Canis lupus SERPINF1 (Serpin family F member 1) [A0A5F4CK29]

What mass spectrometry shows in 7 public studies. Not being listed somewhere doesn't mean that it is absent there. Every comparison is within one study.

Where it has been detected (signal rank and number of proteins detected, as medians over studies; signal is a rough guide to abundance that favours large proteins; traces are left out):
cerebrospinal fluid  rank 26 of 1000 (1 study)
bone  rank 9 of 110 (1 study)
blood plasma  rank 85 of 220 (1 study)
mammary gland stroma  rank 92 of 160 (1 study)
mammary tumor  rank 850 of 2000 (1 study)

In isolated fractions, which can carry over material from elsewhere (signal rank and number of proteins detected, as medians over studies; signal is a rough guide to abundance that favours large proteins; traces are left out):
cerebrospinal fluid, depleted of abundant proteins  rank 27 of 1100 (1 study)
adipose-derived mesenchymal stem cells, culture medium  rank 45 of 770 (1 study)
cerebrospinal fluid, SEC fraction 5  rank 100 of 1200 (1 study)
cerebrospinal fluid, extracellular vesicles  rank 110 of 1300 (1 study)
blood serum, depleted of abundant proteins  rank 75 of 370 (1 study)
cerebrospinal fluid, SEC fraction 4  rank 150 of 1100 (1 study)

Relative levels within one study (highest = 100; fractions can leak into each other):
fractions of cerebrospinal fluid: whole 100, depleted of abundant proteins 81, SEC fraction 5 10, extracellular vesicles 10, down to SEC fraction 4 6

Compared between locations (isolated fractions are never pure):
SEC fraction 3 (EV-enriched) vs intact CSF, in pooled cerebrospinal fluid from dogs: 8.4x lower (n=3)